Title: Arc42 (Short-chain specific acyl-CoA dehydrogenase, mitochondrial) in Drosophila melanogaster

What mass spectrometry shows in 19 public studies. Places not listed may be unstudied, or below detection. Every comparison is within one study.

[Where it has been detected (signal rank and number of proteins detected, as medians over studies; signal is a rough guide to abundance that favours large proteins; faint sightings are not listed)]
- S2R+ cells; rank 530 of 4200 (1 study)
- flight muscle; rank 460 of 2200 (1 study)
- head; rank 980 of 5300 (3 studies, 460 to 1000)
- whole body; rank 800 of 3100 (3 studies, 260 to 1200)
- larva; rank 1200 of 5100 (2 studies, 1200 to 1300)
- S2 cells (Drosophila melanogaster with Cricket paralysis virus); rank 690 of 1400 (1 study)
- S2 cells; rank 700 of 1400 (1 study)
- prepupa; rank 1600 of 6900 (1 study)
- testis; rank 1600 of 5700 (1 study)
- embryo; rank 920 of 1600 (1 study)
- midgut; rank 1100 of 1900 (2 studies, 910 to 1300)
- female reproductive tract; rank 1100 of 1700 (1 study)

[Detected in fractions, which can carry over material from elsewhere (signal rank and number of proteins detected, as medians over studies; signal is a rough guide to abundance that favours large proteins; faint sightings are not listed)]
- L2-4 cells, soluble nuclear extract; rank 550 of 3800 (1 study)
- L2-4 cells, membranes; rank 600 of 3900 (1 study)
- S2 cells, lipid droplets; rank 640 of 4100 (1 study)
- embryo, nucleus; rank 830 of 3600 (1 study)
- L2-4 cells, chromatin; rank 1000 of 3400 (1 study)

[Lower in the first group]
- salm knockdown vs wild type, in indirect flight muscles of adult Drosophila melanogaster: 1.6-fold (n=2)

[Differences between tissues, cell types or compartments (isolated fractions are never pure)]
- jump muscle vs flight muscle, in Drosophila melanogaster: 3.1-fold lower (n=2)